# Mus musculus Dhrs9 (Dehydrogenase/reductase SDR family member 9) [Q58NB6]

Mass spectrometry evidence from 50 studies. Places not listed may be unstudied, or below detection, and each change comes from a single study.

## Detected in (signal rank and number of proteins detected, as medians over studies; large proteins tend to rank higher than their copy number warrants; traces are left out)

• N9 microglia	rank 1300 of 6300 (1 study)
• RAW264.7 cells (Mus musculus with Streptococcus suis)	rank 1200 of 2800 (1 study)
• J774A.1 cells	rank 2000 of 5900 (1 study)
• lung neutrophils	rank 1700 of 4000 (2 studies, 1400 to 2100)
• colon epithelial cells	rank 2300 of 6800 (3 studies, 2100 to 2400)
• bone marrow neutrophils	rank 1800 of 4100 (2 studies, 1700 to 2000)
• NIH-3T3 cells	rank 2100 of 4900 (3 studies, 1600 to 2200)
• colon epithelium (Mus musculus with Citrobacter rodentium)	rank 2600 of 6300 (1 study)
• intestinal epithelial cells	rank 2800 of 7300 (1 study)
• RAW264.7 cells	rank 2800 of 6200 (1 study)
• saliva	rank 1900 of 2700 (1 study)
• LLC cells	rank 2800 of 5500 (1 study)
• nucleus pulposus	rank 2600 of 4300 (1 study)
• blood myeloid cells	rank 3400 of 6000 (1 study)
• hepatocytes	rank 3700 of 7100 (2 studies, 2600 to 4800)
• embryonic fibroblasts	rank 4400 of 8800 (3 studies, 4300 to 5700)
• BV-2 cells	rank 4300 of 8100 (1 study)
• IMG microglial cells	rank 4100 of 7300 (1 study)
• gonadal white adipocytes	rank 4500 of 7600 (1 study)
• colon	rank 4900 of 8800 (3 studies, 4200 to 5700)
• adipose tissue	rank 4500 of 6500 (1 study)
• liver	rank 5000 of 7400 (5 studies, 4600 to 6100)
• visceral adipose tissue	rank 6100 of 8700 (1 study)

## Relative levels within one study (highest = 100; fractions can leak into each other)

• fractions of 4T1 cells: 2800 g pellet 100, large extracellular vesicles 58, blebbisomes 25, small extracellular vesicles 11

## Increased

• Compound 27 Elovl1 inhibitor (7 days) vs vehicle — membrane fraction of bone marrow cells from INR leukemic mice co-cultured with bone marrow endothelial cells — 2.1x (n=3)
• epithelial Dhps deletion vs floxed control, both infected with Citrobacter rodentium — isolated colonic epithelial cells of mice — 8.1x (n=3)
• wild-type C. rodentium-attached cells (6 dpi) vs uninfected — EpCAM+ colonic epithelial cells sorted from distal colon of C57BL/6 mice — 5.4x (n=3)
• CRM12 C. rodentium-attached cells (6 dpi) vs uninfected — EpCAM+ colonic epithelial cells sorted from distal colon of C57BL/6 mice — 7.3x (n=3)
• C. rodentium-attached vs non-attached cells, wild-type infection at 6 dpi — EpCAM+ colonic epithelial cells sorted from distal colon of C57BL/6 mice — 1.7x (n=3)
• C. rodentium-attached vs non-attached cells, CRM12 infection at 6 dpi — EpCAM+ colonic epithelial cells sorted from distal colon of C57BL/6 mice — 2.1x (n=3)
• Elp3 knockout vs control, both DMSO — mouse EPP2 pancreatic cancer cells with doxycycline-induced Cas9 — 2x (n=5)
• Ctu1 knockout vs control, both with 50 nM rapamycin — mouse EPP2 pancreatic cancer cells with doxycycline-induced Cas9 — 2.3x (n=5)
• Elp3 knockout vs control, both with 50 nM rapamycin — mouse EPP2 pancreatic cancer cells with doxycycline-induced Cas9 — 3x (n=5)
• interleukin-4 (24 h) vs untreated, in wild type cells — immortalized adult-derived mouse microglial (IMG) cells — 2x (n=3)
• interleukin-4 (24 h) vs untreated, in Kdm5b knockout cells — immortalized adult-derived mouse microglial (IMG) cells — 1.8x (n=3)
• wild-type Citrobacter rodentium infection vs uninfected — intestinal epithelial cells isolated from the colon of mice — 2.1x (n=2)
• DEN-induced tumor vs saline-treated liver — mitochondria isolated from liver of adult C3H/HeJ mice — 20x (n=8)
• DEN-induced tumor vs nontumor tissue of DEN-treated mice — mitochondria isolated from liver of adult C3H/HeJ mice — 13x (n=9)
• CCl4 vs olive oil control — liver of male C57BL/6 mice — 1.8x (n=3)
• hepatocyte Tsc1 knockout with RagA GTP vs wild type — livers of adult female mice after 24 h fasting — 2.1x (n=4)
• liver-specific Lonp1 knockout vs wild type — liver of mice — quantified only in Lonp1 knockout (n=3)
• imiquimod with vehicle gel vs vehicle gel only — back skin of adult mice — 1.9x (n=6)
• cold (5 °C) vs thermoneutral (30 °C), 3 weeks — subcutaneous white adipose tissue of male C57BL/6J mice — quantified only in sWAT cold (n=5)

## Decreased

• Zbed6 knockout vs wild type — C2C12 mouse myoblast cells — 4x
• NPLC0393 vs no NPLC0393, both with CCl4 — liver of male C57BL/6 mice — 1.6x (n=3)
• Erk1 R84H vs wild-type Erk1, day 3 — NIH3T3 mouse fibroblast stable clones expressing human Erk1 — 3.4x (n=3)
• Psmb7 knockout vs ROSA control knockout, both stimulated with LPS — RAW264.7-Dox-Cas9 mouse macrophage cells with Cas9 induced by doxycycline — 1.6x (n=3)
• zileuton vs vehicle gel, both with imiquimod — back skin of adult mice — 1.7x (n=6)
• cligosiban vs vehicle gel, both with imiquimod — back skin of adult mice — 2x (n=6)
• anti-IL-17RA antibody vs vehicle gel, both with imiquimod — back skin of adult mice — 2x (n=6)